**PC 16:1_22:6**

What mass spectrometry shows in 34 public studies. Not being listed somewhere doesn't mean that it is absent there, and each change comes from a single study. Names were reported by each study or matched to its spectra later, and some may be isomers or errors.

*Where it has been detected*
  liver (Mus musculus): 5 studies
  blood plasma (Homo sapiens): 4 studies
  blood plasma (Mus musculus): 4 studies
  heart (Mus musculus): 3 studies
  blood serum (Homo sapiens): 2 studies
  MIA PaCa-2 cells (Homo sapiens): 2 studies
  brain (Mus musculus): 2 studies
  basal ganglia (Mus musculus): 2 studies
  cerebellum (Mus musculus): 2 studies
  cerebral cortex (Mus musculus): 2 studies
  hippocampus (Mus musculus): 2 studies
  hypothalamus (Mus musculus): 2 studies
  medulla (Mus musculus): 2 studies
  midbrain (Mus musculus): 2 studies
  olfactory bulb (Mus musculus): 2 studies
  pons (Mus musculus): 2 studies
  thalamus (Mus musculus): 2 studies
  Abram cells (Canis lupus familiaris): 1 study
  Angus cells (Canis lupus familiaris): 1 study
  Bliley cells (Canis lupus familiaris): 1 study
  C2 cells (Canis lupus familiaris): 1 study
  CML10C2 cells (Canis lupus familiaris): 1 study
  CML6M cells (Canis lupus familiaris): 1 study
  CMT12 cells (Canis lupus familiaris): 1 study
  CMT27 cells (Canis lupus familiaris): 1 study
  CTAC cells (Canis lupus familiaris): 1 study
  Cindy-HSA cells (Canis lupus familiaris): 1 study
  D17 cells (Canis lupus familiaris): 1 study
  DH82 cells (Canis lupus familiaris): 1 study
  Den-HSA cells (Canis lupus familiaris): 1 study
  Gracie cells (Canis lupus familiaris): 1 study
  HMPOS cells (Canis lupus familiaris): 1 study
  Kinsey cells (Canis lupus familiaris): 1 study
  Moresco cells (Canis lupus familiaris): 1 study
  Nike cells (Canis lupus familiaris): 1 study
  OS24 cells (Canis lupus familiaris): 1 study
  OSA8 cells (Canis lupus familiaris): 1 study
  PARKS cells (Canis lupus familiaris): 1 study
  SB cells (Canis lupus familiaris): 1 study
  STSA-1 cells (Canis lupus familiaris): 1 study
  Tyler1 cells (Canis lupus familiaris): 1 study
  Tyler2 cells (Canis lupus familiaris): 1 study
  Yamane cells (Canis lupus familiaris): 1 study
  skeletal muscle (Danio rerio): 1 study
  HEK293 cells (Homo sapiens): 1 study
  dried blood spots (Homo sapiens): 1 study
  PANC-1 cells (Homo sapiens): 1 study
  Hep3B cells (Homo sapiens): 1 study
  RCC4 cells (Homo sapiens): 1 study
  dorsolateral prefrontal cortex (Homo sapiens): 1 study
  HT-1080 cells (Homo sapiens): 1 study
  adrenal gland (Mus musculus): 1 study
  eye (Mus musculus): 1 study
  skeletal muscle (Mus musculus): 1 study
  testis (Mus musculus): 1 study
  blood serum (Mus musculus): 1 study
  retina (Mus musculus): 1 study
  embryonic fibroblasts (Mus musculus): 1 study
  heart ventricle (Mus musculus): 1 study
  liver tumor (Mus musculus): 1 study
  blood plasma (Rattus norvegicus): 1 study
  optic tectum (Xenopus laevis): 1 study

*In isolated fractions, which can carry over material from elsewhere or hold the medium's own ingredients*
  skeletal muscle, mitochondria (Homo sapiens): 1 study
  heart, mitochondria (Mus musculus): 1 study
  skeletal muscle, mitochondria (Mus musculus): 1 study

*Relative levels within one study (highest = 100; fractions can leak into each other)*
  Mus musculus: olfactory bulb 100, cerebellum 38, cerebral cortex 37, midbrain 25, down to pons 20

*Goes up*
  blood plasma of adult human donors | Alport syndrome vs diabetic kidney disease | 1.6-fold (n=15)
  eye of 8-10 week old male C57BL/6J mice | Fads2 knockout vs wild type | 1.7-fold (n=3)
  testis of 8-10 week old male C57BL/6J mice | Fads2 knockout vs wild type | 6.4-fold (n=3)

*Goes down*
  atria of approximately 20-week-old female FVB/N mice | dnPI3K transgene (homozygous) vs non-transgenic, females | 1.7-fold (n=10)
  blood plasma of rats fed a low-fat control diet | after meal vs before meal, control low-fat diet | 1.5-fold (n=10)
  blood plasma of rats fed a high-fat diet vs blood plasma of rats fed a low-fat control diet | high-fat diet vs low-fat control diet, before meal | 6-fold (n=10)
  blood plasma of rats fed a high-fat diet vs blood plasma of rats fed a low-fat control diet | high-fat diet vs low-fat control diet, after meal | 5.8-fold (n=10)
  blood plasma of 26-week-old female mice | alkylglycerol diet vs standard chow, in non-transgenic mice | 1.5-fold (n=11)
  blood plasma of adult male FVB/NJ mice | streptozotocin-induced diabetes (16 weeks) vs non-diabetic vehicle | 2.3-fold (n=6)
  dried blood spots from older men | diabetes vs non-diabetic controls | 1.8-fold (n=5)
  hearts of seven-month-old male mice on a chow diet, fed | VLCAD knockout vs wild type, both on chow diet and fed | 1.5-fold (n=9)
  hearts of seven-month-old male mice on a high-fat diet, fasted 24 h | VLCAD knockout vs wild type, both on high-fat diet and fasted | 2.6-fold (n=10)
  ventricles of 26-week-old male mice | dilated cardiomyopathy vs non-transgenic, both on standard chow | 1.6-fold (n=7)

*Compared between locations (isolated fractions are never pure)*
  brain regions of 92-week-old wild-type C57BL/6N mice | olfactory bulb vs cerebral cortex | 2.6-fold higher (n=15)